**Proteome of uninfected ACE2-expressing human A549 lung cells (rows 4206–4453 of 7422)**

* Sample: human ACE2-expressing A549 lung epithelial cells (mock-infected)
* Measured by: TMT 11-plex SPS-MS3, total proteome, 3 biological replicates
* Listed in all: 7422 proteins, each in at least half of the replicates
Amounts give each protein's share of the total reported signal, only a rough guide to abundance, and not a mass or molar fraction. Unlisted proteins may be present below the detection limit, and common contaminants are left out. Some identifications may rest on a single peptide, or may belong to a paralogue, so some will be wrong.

* MOB4 MOB-like protein phocein [Q9Y3A3]: 43 ppm
* SLU7 Pre-mRNA-splicing factor SLU7 [O95391]: 43 ppm
* HEATR5B HEAT repeat-containing protein 5B [Q9P2D3]: 43 ppm
* CLCC1 Chloride channel CLIC-like protein 1 [Q96S66]: 43 ppm
* ATRN Attractin [O75882]: 43 ppm
* SFT2D3 Vesicle transport protein SFT2C [Q587I9]: 43 ppm
* BACC1 BPTF-associated chromatin complex component 1 [Q8IXM2]: 43 ppm
* GGA3 ADP-ribosylation factor-binding protein GGA3 [Q9NZ52]: 43 ppm
* PDP1 [Pyruvate dehydrogenase [acetyl-transferring]]-phosphatase 1, mitochondrial [Q9P0J1]: 43 ppm
* MTIF3 Translation initiation factor IF-3, mitochondrial [Q9H2K0]: 43 ppm
* ATG9A Autophagy-related protein 9A [Q7Z3C6]: 43 ppm
* CCDC57 Coiled-coil domain-containing protein 57 [Q2TAC2]: 43 ppm
* CERS2 Ceramide synthase 2 [Q96G23]: 43 ppm
* SOS1 Son of sevenless homolog 1 [Q07889]: 42 ppm
* COPS7B COP9 signalosome complex subunit 7b [Q9H9Q2]: 42 ppm
* DOCK9 Dedicator of cytokinesis protein 9 [Q9BZ29]: 42 ppm
* RAB3B Ras-related protein Rab-3B [P20337]: 42 ppm
* CARNMT1 Carnosine N-methyltransferase [Q8N4J0]: 42 ppm
* PTPRK Receptor-type tyrosine-protein phosphatase kappa [Q15262]: 42 ppm
* TANC1 Protein TANC1 [Q9C0D5]: 42 ppm
* MTRES1 Mitochondrial transcription rescue factor 1 [Q9P0P8]: 42 ppm
* KDM4B Lysine-specific demethylase 4B [O94953]: 42 ppm
* FASTKD5 FAST kinase domain-containing protein 5, mitochondrial [Q7L8L6]: 42 ppm
* VKORC1 Vitamin K epoxide reductase complex subunit 1 [Q9BQB6]: 42 ppm
* TMEM41B Transmembrane protein 41B [Q5BJD5]: 42 ppm
* ZMYND11 Zinc finger MYND domain-containing protein 11 [Q15326]: 42 ppm
* CASC3 Protein CASC3 [O15234]: 42 ppm
* TOMM6 Mitochondrial import receptor subunit TOM6 homolog [Q96B49]: 42 ppm
* HEATR6 HEAT repeat-containing protein 6 [Q6AI08]: 42 ppm
* PROSER2 Proline and serine-rich protein 2 [Q86WR7]: 42 ppm
* TSC2 Tuberin [P49815]: 42 ppm
* WDR62 WD repeat-containing protein 62 [O43379]: 42 ppm
* NVL Nuclear valosin-containing protein-like [O15381]: 42 ppm
* RBBP9 Serine hydrolase RBBP9 [O75884]: 42 ppm
* TARS3 Threonine--tRNA ligase 2, cytoplasmic [A2RTX5]: 42 ppm
* MED1 Mediator of RNA polymerase II transcription subunit 1 [Q15648]: 42 ppm
* SEC61B Protein transport protein Sec61 subunit beta [P60468]: 42 ppm
* NAGLU Alpha-N-acetylglucosaminidase [P54802]: 42 ppm
* PRKD2 Serine/threonine-protein kinase D2 [Q9BZL6]: 42 ppm
* TUT7 Terminal uridylyltransferase 7 [Q5VYS8]: 42 ppm
* YIPF6 Protein YIPF6 [Q96EC8]: 42 ppm
* LMF2 Lipase maturation factor 2 [Q9BU23]: 42 ppm
* ATPAF1 ATP synthase mitochondrial F1 complex assembly factor 1 [Q5TC12]: 42 ppm
* UCK2 Uridine-cytidine kinase 2 [Q9BZX2]: 42 ppm
* STX6 Syntaxin-6 [O43752]: 42 ppm
* TRIM5 Tripartite motif-containing protein 5 [Q9C035]: 42 ppm
* GDA Guanine deaminase [Q9Y2T3]: 41 ppm
* MTMR2 Phosphatidylinositol-3,5-bisphosphate 3-phosphatase MTMR2 [Q13614]: 41 ppm
* HSPG2 Basement membrane-specific heparan sulfate proteoglycan core protein [P98160]: 41 ppm
* ETNK1 Ethanolamine kinase 1 [Q9HBU6]: 41 ppm
* ATP9A Probable phospholipid-transporting ATPase IIA [O75110]: 41 ppm
* CKMT1A Creatine kinase U-type, mitochondrial [P12532]: 41 ppm
* MCAM Cell surface glycoprotein MUC18 [P43121]: 41 ppm
* VEZT Vezatin [Q9HBM0]: 41 ppm
* ARAP1 Arf-GAP with Rho-GAP domain, ANK repeat and PH domain-containing protein 1 [Q96P48]: 41 ppm
* FLCN Folliculin [Q8NFG4]: 41 ppm
* REPIN1 DNA-binding protein REPIN1 [Q9BWE0]: 41 ppm
* ATP6V1G1 V-type proton ATPase subunit G 1 [O75348]: 41 ppm
* FBXO3 F-box only protein 3 [Q9UK99]: 41 ppm
* SNF8 Vacuolar-sorting protein SNF8 [Q96H20]: 41 ppm
* HMCES Abasic site processing protein HMCES [Q96FZ2]: 41 ppm
* NF1 Neurofibromin [P21359]: 41 ppm
* GCC1 GRIP and coiled-coil domain-containing protein 1 [Q96CN9]: 41 ppm
* PLIN2 Perilipin-2 [Q99541]: 41 ppm
* GTF2A2 Transcription initiation factor IIA subunit 2 [P52657]: 41 ppm
* FUNDC2 FUN14 domain-containing protein 2 [Q9BWH2]: 41 ppm
* PNMA2 Paraneoplastic antigen Ma2 [Q9UL42]: 41 ppm
* SPNS1 Protein spinster homolog 1 [Q9H2V7]: 41 ppm
* LIMD1 LIM domain-containing protein 1 [Q9UGP4]: 41 ppm
* ZFP36L1 mRNA decay activator protein ZFP36L1 [Q07352]: 41 ppm
* ADAM17 Disintegrin and metalloproteinase domain-containing protein 17 [P78536]: 41 ppm
* BRCC3 Lys-63-specific deubiquitinase BRCC36 [P46736]: 41 ppm
* IL6ST Interleukin-6 receptor subunit beta [P40189]: 41 ppm
* MYO1D Unconventional myosin-Id [O94832]: 41 ppm
* RASAL2 Ras GTPase-activating protein nGAP [Q9UJF2]: 41 ppm
* TRAPPC11 Trafficking protein particle complex subunit 11 [Q7Z392]: 41 ppm
* DNAJB14 DnaJ homolog subfamily B member 14 [Q8TBM8]: 41 ppm
* MASTL Serine/threonine-protein kinase greatwall [Q96GX5]: 41 ppm
* ARK2N Protein ARK2N [Q96B23]: 41 ppm
* CCNB1 G2/mitotic-specific cyclin-B1 [P14635]: 41 ppm
* FCHO1 F-BAR domain only protein 1 [O14526]: 41 ppm
* HLA-H Putative HLA class I histocompatibility antigen, alpha chain H [P01893]: 41 ppm
* UEVLD Ubiquitin-conjugating enzyme E2 variant 3 [Q8IX04]: 41 ppm
* MOCS3 Adenylyltransferase and sulfurtransferase MOCS3 [O95396]: 40 ppm
* MEA1 Male-enhanced antigen 1 [Q16626]: 40 ppm
* RIOK3 Serine/threonine-protein kinase RIO3 [O14730]: 40 ppm
* NDE1 Nuclear distribution protein nudE homolog 1 [Q9NXR1]: 40 ppm
* AUH Methylglutaconyl-CoA hydratase, mitochondrial [Q13825]: 40 ppm
* NACC1 Nucleus accumbens-associated protein 1 [Q96RE7]: 40 ppm
* PDCL3 Phosducin-like protein 3 [Q9H2J4]: 40 ppm
* ACBD6 Acyl-CoA-binding domain-containing protein 6 [Q9BR61]: 40 ppm
* MICALL1 MICAL-like protein 1 [Q8N3F8]: 40 ppm
* NAA30 N-alpha-acetyltransferase 30 [Q147X3]: 40 ppm
* TGFB1I1 Transforming growth factor beta-1-induced transcript 1 protein [O43294]: 40 ppm
* MBD3 Methyl-CpG-binding domain protein 3 [O95983]: 40 ppm
* FAM83D Protein FAM83D [Q9H4H8]: 40 ppm
* SS18 Protein SSXT [Q15532]: 40 ppm
* ACOX3 Peroxisomal acyl-coenzyme A oxidase 3 [O15254]: 40 ppm
* ELP2 Elongator complex protein 2 [Q6IA86]: 40 ppm
* TMEM126A Transmembrane protein 126A [Q9H061]: 40 ppm
* HMGCLL1 3-hydroxy-3-methylglutaryl-CoA lyase, cytoplasmic [Q8TB92]: 40 ppm
* SNX4 Sorting nexin-4 [O95219]: 40 ppm
* SORT1 Sortilin [Q99523]: 40 ppm
* ZC3H7A Zinc finger CCCH domain-containing protein 7A [Q8IWR0]: 40 ppm
* OSBPL10 Oxysterol-binding protein-related protein 10 [Q9BXB5]: 40 ppm
* TNFAIP8 Tumor necrosis factor alpha-induced protein 8 [O95379]: 40 ppm
* MRI1 Methylthioribose-1-phosphate isomerase [Q9BV20]: 40 ppm
* RABGGTB Geranylgeranyl transferase type-2 subunit beta [P53611]: 40 ppm
* GNL3L Guanine nucleotide-binding protein-like 3-like protein [Q9NVN8]: 40 ppm
* KMT2A Histone-lysine N-methyltransferase 2A [Q03164]: 40 ppm
* DHTKD1 2-oxoadipate dehydrogenase complex component E1 [Q96HY7]: 40 ppm
* PEG10 Retrotransposon-derived protein PEG10 [Q86TG7]: 40 ppm
* EPN2 Epsin-2 [O95208]: 40 ppm
* UQCC2 Ubiquinol-cytochrome c reductase complex assembly factor 2 [Q9BRT2]: 40 ppm
* NQO2 Ribosyldihydronicotinamide dehydrogenase [quinone] [P16083]: 40 ppm
* TMEM209 Transmembrane protein 209 [Q96SK2]: 40 ppm
* TSSC4 U5 small nuclear ribonucleoprotein TSSC4 [Q9Y5U2]: 40 ppm
* MICOS10 MICOS complex subunit MIC10 [Q5TGZ0]: 40 ppm
* OSMR Oncostatin-M-specific receptor subunit beta [Q99650]: 40 ppm
* GINS2 DNA replication complex GINS protein PSF2 [Q9Y248]: 39 ppm
* TIMM8A Mitochondrial import inner membrane translocase subunit Tim8 A [O60220]: 39 ppm
* ACTR1B Beta-centractin [P42025]: 39 ppm
* GCSH Glycine cleavage system H protein, mitochondrial [P23434]: 39 ppm
* AFF4 AF4/FMR2 family member 4 [Q9UHB7]: 39 ppm
* POLR3D DNA-directed RNA polymerase III subunit RPC4 [P05423]: 39 ppm
* FDX1 Adrenodoxin, mitochondrial [P10109]: 39 ppm
* EMC10 ER membrane protein complex subunit 10 [Q5UCC4]: 39 ppm
* DPH5 Diphthine methyl ester synthase [Q9H2P9]: 39 ppm
* MIDEAS Mitotic deacetylase-associated SANT domain protein [Q6PJG2]: 39 ppm
* POP7 Ribonuclease P protein subunit p20 [O75817]: 39 ppm
* SAAL1 Protein SAAL1 [Q96ER3]: 39 ppm
* ARRB1 Beta-arrestin-1 [P49407]: 39 ppm
* IRAK4 Interleukin-1 receptor-associated kinase 4 [Q9NWZ3]: 39 ppm
* MFSD10 Major facilitator superfamily domain-containing protein 10 [Q14728]: 39 ppm
* ITGB8 Integrin beta-8 [P26012]: 39 ppm
* NDUFAF4 NADH dehydrogenase [ubiquinone] 1 alpha subcomplex assembly factor 4 [Q9P032]: 39 ppm
* MCEE Methylmalonyl-CoA epimerase, mitochondrial [Q96PE7]: 39 ppm
* TBXAS1 Thromboxane-A synthase [P24557]: 39 ppm
* SCAI Protein SCAI [Q8N9R8]: 39 ppm
* RIOX1 Ribosomal oxygenase 1 [Q9H6W3]: 39 ppm
* PRR12 Proline-rich protein 12 [Q9ULL5]: 39 ppm
* RRP7A Ribosomal RNA-processing protein 7 homolog A [Q9Y3A4]: 39 ppm
* ZNF277 Zinc finger protein 277 [Q9NRM2]: 39 ppm
* SIRT5 NAD-dependent protein deacylase sirtuin-5, mitochondrial [Q9NXA8]: 39 ppm
* IQGAP2 Ras GTPase-activating-like protein IQGAP2 [Q13576]: 39 ppm
* GIGYF1 GRB10-interacting GYF protein 1 [O75420]: 39 ppm
* DNAH9 Dynein axonemal heavy chain 9 [Q9NYC9]: 39 ppm
* GID8 Glucose-induced degradation protein 8 homolog [Q9NWU2]: 39 ppm
* CEP41 Centrosomal protein of 41 kDa [Q9BYV8]: 39 ppm
* PBLD Phenazine biosynthesis-like domain-containing protein [P30039]: 39 ppm
* ISG15 Ubiquitin-like protein ISG15 [P05161]: 39 ppm
* WDR13 WD repeat-containing protein 13 [Q9H1Z4]: 39 ppm
* STXBP4 Syntaxin-binding protein 4 [Q6ZWJ1]: 38 ppm
* NOA1 Nitric oxide-associated protein 1 [Q8NC60]: 38 ppm
* BTAF1 TATA-binding protein-associated factor 172 [O14981]: 38 ppm
* DDX55 ATP-dependent RNA helicase DDX55 [Q8NHQ9]: 38 ppm
* GLUL Glutamine synthetase [P15104]: 38 ppm
* CLIP4 CAP-Gly domain-containing linker protein 4 [Q8N3C7]: 38 ppm
* HTT Huntingtin [P42858]: 38 ppm
* INTS9 Integrator complex subunit 9 [Q9NV88]: 38 ppm
* RAP1GAP Rap1 GTPase-activating protein 1 [P47736]: 38 ppm
* KDM2A Lysine-specific demethylase 2A [Q9Y2K7]: 38 ppm
* COX19 Cytochrome c oxidase assembly protein COX19 [Q49B96]: 38 ppm
* ARIH2 E3 ubiquitin-protein ligase ARIH2 [O95376]: 38 ppm
* ATAD2 ATPase family AAA domain-containing protein 2 [Q6PL18]: 38 ppm
* TSPAN3 Tetraspanin-3 [O60637]: 38 ppm
* TADA3 Transcriptional adapter 3 [O75528]: 38 ppm
* USP22 Ubiquitin carboxyl-terminal hydrolase 22 [Q9UPT9]: 38 ppm
* PDE4DIP Myomegalin [Q5VU43]: 38 ppm
* BOLA3 BolA-like protein 3 [Q53S33]: 38 ppm
* DDI2 Protein DDI1 homolog 2 [Q5TDH0]: 38 ppm
* GSPT2 Eukaryotic peptide chain release factor GTP-binding subunit ERF3B [Q8IYD1]: 38 ppm
* ABRACL Costars family protein ABRACL [Q9P1F3]: 38 ppm
* SPTY2D1 Protein SPT2 homolog [Q68D10]: 38 ppm
* PTCD2 Pentatricopeptide repeat-containing protein 2, mitochondrial [Q8WV60]: 38 ppm
* GLIPR2 Golgi-associated plant pathogenesis-related protein 1 [Q9H4G4]: 38 ppm
* IBA57 Iron-sulfur cluster assembly factor IBA57, mitochondrial [Q5T440]: 38 ppm
* RRAS2 Ras-related protein R-Ras2 [P62070]: 38 ppm
* RAB3D Ras-related protein Rab-3D [O95716]: 38 ppm
* NUBPL Iron-sulfur cluster transfer protein NUBPL [Q8TB37]: 38 ppm
* PDZK1IP1 PDZK1-interacting protein 1 [Q13113]: 38 ppm
* KIF20B Kinesin-like protein KIF20B [Q96Q89]: 38 ppm
* MKRN2 E3 ubiquitin-protein ligase makorin-2 [Q9H000]: 38 ppm
* LDAH Lipid droplet-associated hydrolase [Q9H6V9]: 38 ppm
* CHD2 Chromodomain-helicase-DNA-binding protein 2 [O14647]: 38 ppm
* EZH1 Histone-lysine N-methyltransferase EZH1 [Q92800]: 38 ppm
* TIMP2 Metalloproteinase inhibitor 2 [P16035]: 38 ppm
* TRAPPC12 Trafficking protein particle complex subunit 12 [Q8WVT3]: 38 ppm
* SURF1 Surfeit locus protein 1 [Q15526]: 38 ppm
* RIOK2 Serine/threonine-protein kinase RIO2 [Q9BVS4]: 38 ppm
* NCAPD3 Condensin-2 complex subunit D3 [P42695]: 38 ppm
* MDN1 Midasin [Q9NU22]: 38 ppm
* RETREG3 Reticulophagy regulator 3 [Q86VR2]: 37 ppm
* AMACR Alpha-methylacyl-CoA racemase [Q9UHK6]: 37 ppm
* FBLN1 Fibulin-1 [P23142]: 37 ppm
* TMEM201 Transmembrane protein 201 [Q5SNT2]: 37 ppm
* H6PD GDH/6PGL endoplasmic bifunctional protein [O95479]: 37 ppm
* GALNT13 Polypeptide N-acetylgalactosaminyltransferase 13 [Q8IUC8]: 37 ppm
* CRYAB Alpha-crystallin B chain [P02511]: 37 ppm
* ABCA3 Phospholipid-transporting ATPase ABCA3 [Q99758]: 37 ppm
* IQSEC1 IQ motif and SEC7 domain-containing protein 1 [Q6DN90]: 37 ppm
* POLR2M DNA-directed RNA polymerase II subunit GRINL1A [P0CAP2]: 37 ppm
* PALM Paralemmin-1 [O75781]: 37 ppm
* ZNFX1 NFX1-type zinc finger-containing protein 1 [Q9P2E3]: 37 ppm
* TRIM4 E3 ubiquitin-protein ligase TRIM4 [Q9C037]: 37 ppm
* HID1 Protein HID1 [Q8IV36]: 37 ppm
* SLC22A3 Solute carrier family 22 member 3 [O75751]: 37 ppm
* GPATCH1 G patch domain-containing protein 1 [Q9BRR8]: 37 ppm
* CSGALNACT1 Chondroitin sulfate N-acetylgalactosaminyltransferase 1 [Q8TDX6]: 37 ppm
* KIF2C Kinesin-like protein KIF2C [Q99661]: 37 ppm
* ANKRD52 Serine/threonine-protein phosphatase 6 regulatory ankyrin repeat subunit C [Q8NB46]: 37 ppm
* VTI1A Vesicle transport through interaction with t-SNAREs homolog 1A [Q96AJ9]: 37 ppm
* ARHGEF28 Rho guanine nucleotide exchange factor 28 [Q8N1W1]: 37 ppm
* ASCC1 Activating signal cointegrator 1 complex subunit 1 [Q8N9N2]: 37 ppm
* TARBP1 tRNA (guanosine(18)-2'-O)-methyltransferase TARBP1 [Q13395]: 37 ppm
* CEP128 Centrosomal protein of 128 kDa [Q6ZU80]: 37 ppm
* HYCC1 Hyccin [Q9BYI3]: 37 ppm
* DDX31 ATP-dependent DNA helicase DDX31 [Q9H8H2]: 37 ppm
* SP1 Transcription factor Sp1 [P08047]: 37 ppm
* NCAPG2 Condensin-2 complex subunit G2 [Q86XI2]: 37 ppm
* CEP170B Centrosomal protein of 170 kDa protein B [Q9Y4F5]: 37 ppm
* RAB5A Ras-related protein Rab-5A [P20339]: 37 ppm
* COQ6 Ubiquinone biosynthesis monooxygenase COQ6, mitochondrial [Q9Y2Z9]: 37 ppm
* SHCBP1 SHC SH2 domain-binding protein 1 [Q8NEM2]: 37 ppm
* SBF1 Myotubularin-related protein 5 [O95248]: 37 ppm
* RPF1 Ribosome production factor 1 [Q9H9Y2]: 37 ppm
* NIN Ninein [Q8N4C6]: 37 ppm
* COA4 Cytochrome c oxidase assembly factor 4 homolog, mitochondrial [Q9NYJ1]: 37 ppm
* RAB31 Ras-related protein Rab-31 [Q13636]: 37 ppm
* BCL2L13 Bcl-2-like protein 13 [Q9BXK5]: 37 ppm
* DYNC2H1 Cytoplasmic dynein 2 heavy chain 1 [Q8NCM8]: 36 ppm
* CDKN2AIPNL CDKN2AIP N-terminal-like protein [Q96HQ2]: 36 ppm
* WIPI2 WD repeat domain phosphoinositide-interacting protein 2 [Q9Y4P8]: 36 ppm
* DGKA Diacylglycerol kinase alpha [P23743]: 36 ppm
* CNOT4 CCR4-NOT transcription complex subunit 4 [O95628]: 36 ppm
* DR1 Protein Dr1 [Q01658]: 36 ppm
* MRPL42 Large ribosomal subunit protein mL42 [Q9Y6G3]: 36 ppm
* THADA tRNA (32-2'-O)-methyltransferase regulator THADA [Q6YHU6]: 36 ppm
* DHRSX Polyprenol dehydrogenase [Q8N5I4]: 36 ppm
* STAT2 Signal transducer and activator of transcription 2 [P52630]: 36 ppm
* CUEDC2 CUE domain-containing protein 2 [Q9H467]: 36 ppm
* NFYC Nuclear transcription factor Y subunit gamma [Q13952]: 36 ppm
* CUTC Copper homeostasis protein cutC homolog [Q9NTM9]: 36 ppm
* CC2D1B Coiled-coil and C2 domain-containing protein 1B [Q5T0F9]: 36 ppm
* HAVCR1 Hepatitis A virus cellular receptor 1 [Q96D42]: 36 ppm
* ARFRP1 ADP-ribosylation factor-related protein 1 [Q13795]: 36 ppm
* GPX4 Phospholipid hydroperoxide glutathione peroxidase GPX4 [P36969]: 36 ppm
* ISCA2 Iron-sulfur cluster assembly 2 homolog, mitochondrial [Q86U28]: 36 ppm